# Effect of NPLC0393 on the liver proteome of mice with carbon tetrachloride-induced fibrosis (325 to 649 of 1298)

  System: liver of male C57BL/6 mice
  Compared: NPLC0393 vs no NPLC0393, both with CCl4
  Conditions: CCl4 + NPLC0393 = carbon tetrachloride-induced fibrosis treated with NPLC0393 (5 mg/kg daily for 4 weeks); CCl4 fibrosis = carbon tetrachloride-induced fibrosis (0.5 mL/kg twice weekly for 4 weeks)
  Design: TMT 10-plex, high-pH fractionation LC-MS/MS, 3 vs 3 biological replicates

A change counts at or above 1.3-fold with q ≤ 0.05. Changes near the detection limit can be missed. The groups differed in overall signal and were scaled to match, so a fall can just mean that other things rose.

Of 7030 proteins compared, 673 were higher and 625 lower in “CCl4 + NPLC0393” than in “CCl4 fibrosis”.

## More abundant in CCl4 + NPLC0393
{"Gene name": "Acp5", "Factor": "1.7-fold"}
{"Gene name": "Adss1", "Factor": "1.6-fold"}
{"Gene name": "Slc25a23", "Factor": "1.6-fold"}
{"Gene name": "Pon1", "Factor": "1.6-fold"}
{"Gene name": "Prdx6", "Factor": "1.6-fold"}
{"Gene name": "Tspo", "Factor": "1.6-fold"}
{"Gene name": "Aox3", "Factor": "1.6-fold"}
{"Gene name": "Cyp2c29", "Factor": "1.6-fold"}
{"Gene name": "Lactb", "Factor": "1.6-fold"}
{"Gene name": "Slc25a42", "Factor": "1.6-fold"}
{"Gene name": "Gcdh", "Factor": "1.6-fold"}
{"Gene name": "Hoga1", "Factor": "1.6-fold"}
{"Gene name": "Cnrip1", "Factor": "1.6-fold"}
{"Gene name": "Ces1f", "Factor": "1.6-fold"}
{"Gene name": "Cyp2c50", "Factor": "1.6-fold"}
{"Gene name": "Slc22a1", "Factor": "1.6-fold"}
{"Gene name": "Agxt", "Factor": "1.6-fold"}
{"Gene name": "Erc2", "Factor": "1.6-fold"}
{"Gene name": "Etnppl", "Factor": "1.6-fold"}
{"Gene name": "Mpdu1", "Factor": "1.6-fold"}
{"Gene name": "Eci1", "Factor": "1.6-fold"}
{"Gene name": "Hdhd3", "Factor": "1.6-fold"}
{"Gene name": "Mtch2", "Factor": "1.6-fold"}
{"Gene name": "Dlg5", "Factor": "1.6-fold"}
{"Gene name": "Sugct", "Factor": "1.6-fold"}
{"Gene name": "Ces1e", "Factor": "1.6-fold"}
{"Gene name": "Ppt2", "Factor": "1.6-fold"}
{"Gene name": "P4ha2", "Factor": "1.6-fold"}
{"Gene name": "Cat", "Factor": "1.6-fold"}
{"Gene name": "Ephx2", "Factor": "1.6-fold"}
{"Gene name": "Rgn", "Factor": "1.6-fold"}
{"Gene name": "Naxd", "Factor": "1.6-fold"}
{"Gene name": "Dop1a", "Factor": "1.6-fold"}
{"Gene name": "Mcts1", "Factor": "1.6-fold"}
{"Gene name": "Mettl26", "Factor": "1.6-fold"}
{"Gene name": "Cyp2c37", "Factor": "1.6-fold"}
{"Gene name": "Pm20d1", "Factor": "1.6-fold"}
{"Gene name": "Ugt2b17", "Factor": "1.6-fold"}
{"Gene name": "Acacb", "Factor": "1.6-fold"}
{"Gene name": "Alas2", "Factor": "1.6-fold"}
{"Gene name": "Uck1", "Factor": "1.6-fold"}
{"Gene name": "Slco1b2", "Factor": "1.6-fold"}
{"Gene name": "Gstt2", "Factor": "1.6-fold"}
{"Gene name": "Acsm5", "Factor": "1.6-fold"}
{"Gene name": "Prxl2a", "Factor": "1.6-fold"}
{"Gene name": "Pdk2", "Factor": "1.6-fold"}
{"Gene name": "Nhp2", "Factor": "1.6-fold"}
{"Gene name": "Tamm41", "Factor": "1.6-fold"}
{"Gene name": "Slc25a3", "Factor": "1.6-fold"}
{"Gene name": "Hyal1", "Factor": "1.6-fold"}
{"Gene name": "Pbld2", "Factor": "1.6-fold"}
{"Gene name": "Endog", "Factor": "1.6-fold"}
{"Gene name": "Fam210a", "Factor": "1.6-fold"}
{"Gene name": "Ak3", "Factor": "1.6-fold"}
{"Gene name": "Gstm7", "Factor": "1.6-fold"}
{"Gene name": "Scarb1", "Factor": "1.6-fold"}
{"Gene name": "Tymp", "Factor": "1.6-fold"}
{"Gene name": "Akr1d1", "Factor": "1.6-fold"}
{"Gene name": "Galt", "Factor": "1.6-fold"}
{"Gene name": "Map2k1", "Factor": "1.6-fold"}
{"Gene name": "Iah1", "Factor": "1.6-fold"}
{"Gene name": "Ugt1a2", "Factor": "1.6-fold"}
{"Gene name": "Coasy", "Factor": "1.6-fold"}
{"Gene name": "Gstm2", "Factor": "1.6-fold"}
{"Gene name": "Plbd2", "Factor": "1.6-fold"}
{"Gene name": "Hnmt", "Factor": "1.6-fold"}
{"Gene name": "Gclm", "Factor": "1.6-fold"}
{"Gene name": "Flad1", "Factor": "1.6-fold"}
{"Gene name": "Comt", "Factor": "1.6-fold"}
{"Gene name": "Acsm2", "Factor": "1.6-fold"}
{"Gene name": "Alkbh5", "Factor": "1.6-fold"}
{"Gene name": "Cfd", "Factor": "1.6-fold"}
{"Gene name": "Adck5", "Factor": "1.6-fold"}
{"Gene name": "Rxylt1", "Factor": "1.6-fold"}
{"Gene name": "Rdh14", "Factor": "1.6-fold"}
{"Gene name": "P04945", "Factor": "1.6-fold"}
{"Gene name": "Bco2", "Factor": "1.6-fold"}
{"Gene name": "Pxmp2", "Factor": "1.6-fold"}
{"Gene name": "Scp2", "Factor": "1.5-fold"}
{"Gene name": "Ybx1", "Factor": "1.5-fold"}
{"Gene name": "Tmem30a", "Factor": "1.5-fold"}
{"Gene name": "Bphl", "Factor": "1.5-fold"}
{"Gene name": "Mcrip2", "Factor": "1.5-fold"}
{"Gene name": "Crybb3", "Factor": "1.5-fold"}
{"Gene name": "Egfr", "Factor": "1.5-fold"}
{"Gene name": "Them4", "Factor": "1.5-fold"}
{"Gene name": "Gls2", "Factor": "1.5-fold"}
{"Gene name": "Btd", "Factor": "1.5-fold"}
{"Gene name": "Rmnd1", "Factor": "1.5-fold"}
{"Gene name": "Etfrf1", "Factor": "1.5-fold"}
{"Gene name": "Nlrp6", "Factor": "1.5-fold"}
{"Gene name": "Pdcd6", "Factor": "1.5-fold"}
{"Gene name": "Aadat", "Factor": "1.5-fold"}
{"Gene name": "Nme3", "Factor": "1.5-fold"}
{"Gene name": "Cyp4b1", "Factor": "1.5-fold"}
{"Gene name": "Mogs", "Factor": "1.5-fold"}
{"Gene name": "Etfbkmt", "Factor": "1.5-fold"}
{"Gene name": "Psmb7", "Factor": "1.5-fold"}
{"Gene name": "Grsf1", "Factor": "1.5-fold"}
{"Gene name": "Pygl", "Factor": "1.5-fold"}
{"Gene name": "Afmid", "Factor": "1.5-fold"}
{"Gene name": "Nudt6", "Factor": "1.5-fold"}
{"Gene name": "Akr1c13", "Factor": "1.5-fold"}
{"Gene name": "Rnf139", "Factor": "1.5-fold"}
{"Gene name": "Slc25a13", "Factor": "1.5-fold"}
{"Gene name": "Cyp4v2", "Factor": "1.5-fold"}
{"Gene name": "Limch1", "Factor": "1.5-fold"}
{"Gene name": "Mpst", "Factor": "1.5-fold"}
{"Gene name": "Klhdc7a", "Factor": "1.5-fold"}
{"Gene name": "Haus5", "Factor": "1.5-fold"}
{"Gene name": "Tle1", "Factor": "1.5-fold"}
{"Gene name": "Pgm1", "Factor": "1.5-fold"}
{"Gene name": "Kpna3", "Factor": "1.5-fold"}
{"Gene name": "Plbd1", "Factor": "1.5-fold"}
{"Gene name": "Nudt8", "Factor": "1.5-fold"}
{"Gene name": "Soat2", "Factor": "1.5-fold"}
{"Gene name": "Whr1", "Factor": "1.5-fold"}
{"Gene name": "Lzts3", "Factor": "1.5-fold"}
{"Gene name": "Dlat", "Factor": "1.5-fold"}
{"Gene name": "Ppm1k", "Factor": "1.5-fold"}
{"Gene name": "Pcmtd1", "Factor": "1.5-fold"}
{"Gene name": "Lmf1", "Factor": "1.5-fold"}
{"Gene name": "Aldoc", "Factor": "1.5-fold"}
{"Gene name": "Sdr42e1", "Factor": "1.5-fold"}
{"Gene name": "S100a1", "Factor": "1.5-fold"}
{"Gene name": "C2cd2", "Factor": "1.5-fold"}
{"Gene name": "Selenow", "Factor": "1.5-fold"}
{"Gene name": "Ptprf", "Factor": "1.5-fold"}
{"Gene name": "Efnb1", "Factor": "1.5-fold"}
{"Gene name": "Arpc5l", "Factor": "1.5-fold"}
{"Gene name": "Hint2", "Factor": "1.5-fold"}
{"Gene name": "Rps10", "Factor": "1.5-fold"}
{"Gene name": "Ptbp1", "Factor": "1.5-fold"}
{"Gene name": "Ei24", "Factor": "1.5-fold"}
{"Gene name": "Mboat7", "Factor": "1.5-fold"}
{"Gene name": "Mpc2", "Factor": "1.5-fold"}
{"Gene name": "Gulo", "Factor": "1.5-fold"}
{"Gene name": "Cers2", "Factor": "1.5-fold"}
{"Gene name": "Ugt1a6", "Factor": "1.5-fold"}
{"Gene name": "Akr7a2", "Factor": "1.5-fold"}
{"Gene name": "Pdk1", "Factor": "1.5-fold"}
{"Gene name": "Gsta3", "Factor": "1.5-fold"}
{"Gene name": "Slc25a11", "Factor": "1.5-fold"}
{"Gene name": "Ptprd", "Factor": "1.5-fold"}
{"Gene name": "Hdac10", "Factor": "1.5-fold"}
{"Gene name": "Mrpl12", "Factor": "1.5-fold"}
{"Gene name": "Sdhd", "Factor": "1.5-fold"}
{"Gene name": "Map2k2", "Factor": "1.5-fold"}
{"Gene name": "Emsy", "Factor": "1.5-fold"}
{"Gene name": "Cutc", "Factor": "1.5-fold"}
{"Gene name": "Hikeshi", "Factor": "1.5-fold"}
{"Gene name": "Reps2", "Factor": "1.5-fold"}
{"Gene name": "H1-0", "Factor": "1.5-fold"}
{"Gene name": "Sh3pxd2a", "Factor": "1.5-fold"}
{"Gene name": "Ndufaf1", "Factor": "1.5-fold"}
{"Gene name": "Lpgat1", "Factor": "1.5-fold"}
{"Gene name": "Fn3krp", "Factor": "1.5-fold"}
{"Gene name": "Aacs", "Factor": "1.5-fold"}
{"Gene name": "Slc38a4", "Factor": "1.5-fold"}
{"Gene name": "Ciao2b", "Factor": "1.5-fold"}
{"Gene name": "Tuba8", "Factor": "1.5-fold"}
{"Gene name": "Ca5a", "Factor": "1.5-fold"}

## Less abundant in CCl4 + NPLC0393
{"Gene name": "Niban2", "Factor": "1.7-fold"}
{"Gene name": "Aif1", "Factor": "1.7-fold"}
{"Gene name": "Tmem263", "Factor": "1.7-fold"}
{"Gene name": "Capn6", "Factor": "1.7-fold"}
{"Gene name": "Plscr1", "Factor": "1.7-fold"}
{"Gene name": "Itgb5", "Factor": "1.7-fold"}
{"Gene name": "Arfgap3", "Factor": "1.7-fold"}
{"Gene name": "Tagln2", "Factor": "1.7-fold"}
{"Gene name": "Tpm4", "Factor": "1.7-fold"}
{"Gene name": "Acnat1", "Factor": "1.7-fold"}
{"Gene name": "Rab31", "Factor": "1.6-fold"}
{"Gene name": "Pdlim7", "Factor": "1.6-fold"}
{"Gene name": "Ckb", "Factor": "1.6-fold"}
{"Gene name": "Fbln1", "Factor": "1.6-fold"}
{"Gene name": "Gng12", "Factor": "1.6-fold"}
{"Gene name": "Nckap1l", "Factor": "1.6-fold"}
{"Gene name": "Tnc", "Factor": "1.6-fold"}
{"Gene name": "Dnmt3a", "Factor": "1.6-fold"}
{"Gene name": "Cyp51a1", "Factor": "1.6-fold"}
{"Gene name": "Ctps1", "Factor": "1.6-fold"}
{"Gene name": "Gpat3", "Factor": "1.6-fold"}
{"Gene name": "Habp2", "Factor": "1.6-fold"}
{"Gene name": "Dnajc5", "Factor": "1.6-fold"}
{"Gene name": "Fcer1g", "Factor": "1.6-fold"}
{"Gene name": "Dok2", "Factor": "1.6-fold"}
{"Gene name": "Nr1h3", "Factor": "1.6-fold"}
{"Gene name": "Amot", "Factor": "1.6-fold"}
{"Gene name": "Rbbp7", "Factor": "1.6-fold"}
{"Gene name": "Sh3bgrl3", "Factor": "1.6-fold"}
{"Gene name": "Ikbip", "Factor": "1.6-fold"}
{"Gene name": "Ca1", "Factor": "1.6-fold"}
{"Gene name": "Cdyl", "Factor": "1.6-fold"}
{"Gene name": "Crip1", "Factor": "1.6-fold"}
{"Gene name": "Slc3a2", "Factor": "1.6-fold"}
{"Gene name": "Polr1d", "Factor": "1.6-fold"}
{"Gene name": "Dhrs9", "Factor": "1.6-fold"}
{"Gene name": "Slc25a24", "Factor": "1.6-fold"}
{"Gene name": "Scamp5", "Factor": "1.6-fold"}
{"Gene name": "Iqgap1", "Factor": "1.6-fold"}
{"Gene name": "N4bp1", "Factor": "1.6-fold"}
{"Gene name": "Sec11c", "Factor": "1.6-fold"}
{"Gene name": "Anxa3", "Factor": "1.6-fold"}
{"Gene name": "Epha2", "Factor": "1.6-fold"}
{"Gene name": "Ca13", "Factor": "1.6-fold"}
{"Gene name": "Rpl22l1", "Factor": "1.6-fold"}
{"Gene name": "Ctbp2", "Factor": "1.6-fold"}
{"Gene name": "Acot2", "Factor": "1.6-fold"}
{"Gene name": "St7/St7l", "Factor": "1.6-fold"}
{"Gene name": "Lbh", "Factor": "1.6-fold"}
{"Gene name": "Ppp1r9b", "Factor": "1.6-fold"}
{"Gene name": "Lbp", "Factor": "1.6-fold"}
{"Gene name": "Rfc4", "Factor": "1.6-fold"}
{"Gene name": "Cd84", "Factor": "1.6-fold"}
{"Gene name": "Ckap4", "Factor": "1.6-fold"}
{"Gene name": "C4bpa", "Factor": "1.6-fold"}
{"Gene name": "Alox15", "Factor": "1.6-fold"}
{"Gene name": "Ptafr", "Factor": "1.6-fold"}
{"Gene name": "Apoh", "Factor": "1.6-fold"}
{"Gene name": "Cd5l", "Factor": "1.6-fold"}
{"Gene name": "Rnase4", "Factor": "1.6-fold"}
{"Gene name": "Nasp", "Factor": "1.6-fold"}
{"Gene name": "Rftn1", "Factor": "1.6-fold"}
{"Gene name": "Tk1", "Factor": "1.6-fold"}
{"Gene name": "Serinc3", "Factor": "1.6-fold"}
{"Gene name": "Cd44", "Factor": "1.6-fold"}
{"Gene name": "Fes", "Factor": "1.6-fold"}
{"Gene name": "Stk39", "Factor": "1.6-fold"}
{"Gene name": "Morf4l2", "Factor": "1.6-fold"}
{"Gene name": "Map4k4", "Factor": "1.6-fold"}
{"Gene name": "Ccdc86", "Factor": "1.6-fold"}
{"Gene name": "Itgb2", "Factor": "1.6-fold"}
{"Gene name": "Bmp1", "Factor": "1.6-fold"}
{"Gene name": "Rfc5", "Factor": "1.6-fold"}
{"Gene name": "Fkbp9", "Factor": "1.6-fold"}
{"Gene name": "Ano6", "Factor": "1.6-fold"}
{"Gene name": "Hmgb2", "Factor": "1.6-fold"}
{"Gene name": "Jpt2", "Factor": "1.6-fold"}
{"Gene name": "Filip1l", "Factor": "1.6-fold"}
{"Gene name": "Mlf2", "Factor": "1.6-fold"}
{"Gene name": "S100a10", "Factor": "1.6-fold"}
{"Gene name": "Emilin1", "Factor": "1.6-fold"}
{"Gene name": "Saraf", "Factor": "1.6-fold"}
{"Gene name": "F13b", "Factor": "1.5-fold"}
{"Gene name": "Nenf", "Factor": "1.5-fold"}
{"Gene name": "Prag1", "Factor": "1.5-fold"}
{"Gene name": "Abr", "Factor": "1.5-fold"}
{"Gene name": "Far1", "Factor": "1.5-fold"}
{"Gene name": "Rtn4", "Factor": "1.5-fold"}
{"Gene name": "Kdelr1/Kdelr2", "Factor": "1.5-fold"}
{"Gene name": "Anxa2", "Factor": "1.5-fold"}
{"Gene name": "Dap", "Factor": "1.5-fold"}
{"Gene name": "Nktr", "Factor": "1.5-fold"}
{"Gene name": "Bst2", "Factor": "1.5-fold"}
{"Gene name": "Rpa1", "Factor": "1.5-fold"}
{"Gene name": "Apobr", "Factor": "1.5-fold"}
{"Gene name": "Alas1", "Factor": "1.5-fold"}
{"Gene name": "Vcam1", "Factor": "1.5-fold"}
{"Gene name": "Fndc3b", "Factor": "1.5-fold"}
{"Gene name": "Gpr39", "Factor": "1.5-fold"}
{"Gene name": "Thada", "Factor": "1.5-fold"}
{"Gene name": "Acss3", "Factor": "1.5-fold"}
{"Gene name": "Enpp2", "Factor": "1.5-fold"}
{"Gene name": "Brca1", "Factor": "1.5-fold"}
{"Gene name": "Marco", "Factor": "1.5-fold"}
{"Gene name": "Gpx7", "Factor": "1.5-fold"}
{"Gene name": "Lrrc8d", "Factor": "1.5-fold"}
{"Gene name": "Rpl36", "Factor": "1.5-fold"}
{"Gene name": "Elmo1", "Factor": "1.5-fold"}
{"Gene name": "Fzd1/Fzd7", "Factor": "1.5-fold"}
{"Gene name": "Chek2", "Factor": "1.5-fold"}
{"Gene name": "Tmem165", "Factor": "1.5-fold"}
{"Gene name": "Tmem59", "Factor": "1.5-fold"}
{"Gene name": "Coro1a", "Factor": "1.5-fold"}
{"Gene name": "Cfh", "Factor": "1.5-fold"}
{"Gene name": "Ptma", "Factor": "1.5-fold"}
{"Gene name": "Oas1a", "Factor": "1.5-fold"}
{"Gene name": "Cyp2b19", "Factor": "1.5-fold"}
{"Gene name": "App", "Factor": "1.5-fold"}
{"Gene name": "Tm4sf4", "Factor": "1.5-fold"}
{"Gene name": "Dnmt1", "Factor": "1.5-fold"}
{"Gene name": "Abcd2", "Factor": "1.5-fold"}
{"Gene name": "Rps27a/Ubb/Ubc", "Factor": "1.5-fold"}
{"Gene name": "Rac2", "Factor": "1.5-fold"}
{"Gene name": "Ubiad1", "Factor": "1.5-fold"}
{"Gene name": "Scamp2", "Factor": "1.5-fold"}
{"Gene name": "Evi2b", "Factor": "1.5-fold"}
{"Gene name": "Cbx5", "Factor": "1.5-fold"}
{"Gene name": "Apbb1ip", "Factor": "1.5-fold"}
{"Gene name": "Fam3c", "Factor": "1.5-fold"}
{"Gene name": "Zbp1", "Factor": "1.5-fold"}
{"Gene name": "Myo1f", "Factor": "1.5-fold"}
{"Gene name": "Rnaseh2c", "Factor": "1.5-fold"}
{"Gene name": "Arhgap18", "Factor": "1.5-fold"}
{"Gene name": "Atp6v0c", "Factor": "1.5-fold"}
{"Gene name": "Rab3d", "Factor": "1.5-fold"}
{"Gene name": "Vamp4", "Factor": "1.5-fold"}
{"Gene name": "Olfml3", "Factor": "1.5-fold"}
{"Gene name": "Fermt3", "Factor": "1.5-fold"}
{"Gene name": "Clec12a", "Factor": "1.5-fold"}
{"Gene name": "Gabarap", "Factor": "1.5-fold"}
{"Gene name": "Smpd3", "Factor": "1.5-fold"}
{"Gene name": "H1-1", "Factor": "1.5-fold"}
{"Gene name": "Vim", "Factor": "1.5-fold"}
{"Gene name": "Yrdc", "Factor": "1.5-fold"}
{"Gene name": "Ripk3", "Factor": "1.5-fold"}
{"Gene name": "Ppl", "Factor": "1.5-fold"}
{"Gene name": "Orc4", "Factor": "1.5-fold"}
{"Gene name": "Impdh1", "Factor": "1.5-fold"}
{"Gene name": "Hmgcs1", "Factor": "1.5-fold"}
{"Gene name": "Ajuba", "Factor": "1.5-fold"}
{"Gene name": "Usp36", "Factor": "1.5-fold"}
{"Gene name": "Plek", "Factor": "1.5-fold"}
{"Gene name": "P10404", "Factor": "1.5-fold"}
{"Gene name": "Arf4", "Factor": "1.5-fold"}
{"Gene name": "Gfpt1", "Factor": "1.5-fold"}
{"Gene name": "Pole4", "Factor": "1.5-fold"}
{"Gene name": "Tmem167b", "Factor": "1.5-fold"}
{"Gene name": "Apom", "Factor": "1.5-fold"}
{"Gene name": "Chmp2b", "Factor": "1.5-fold"}
{"Gene name": "Acsl4", "Factor": "1.5-fold"}
{"Gene name": "Trmt61a", "Factor": "1.5-fold"}
{"Gene name": "Vnn3", "Factor": "1.5-fold"}
{"Gene name": "Itgav", "Factor": "1.5-fold"}